# desT DesT, Pseudomonas aeruginosa

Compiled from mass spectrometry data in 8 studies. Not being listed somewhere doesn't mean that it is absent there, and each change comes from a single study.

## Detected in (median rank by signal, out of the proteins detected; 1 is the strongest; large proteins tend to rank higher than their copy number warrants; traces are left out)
cultured cells (Pseudomonas aeruginosa with Pseudomonas phage WCHPA-P1): rank 480 of 3400 (1 study)
cultured cells (Pseudomonas aeruginosa with Pseudomonas phage phiKZ): rank 1100 of 3000 (2 studies, 680 to 1500)
cultured cells: rank 1700 of 3500 (6 studies, 640 to 2500)

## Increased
10 µM D3 vs DMSO [Pseudomonas aeruginosa PAO1 cells]: 1.6× (n=4)

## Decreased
carbenicillin (4 h) vs untreated 4 h control [Pseudomonas aeruginosa clinical isolate LESB58 grown in cation-adjusted Mueller-Hinton broth]: 1.6× (n=4)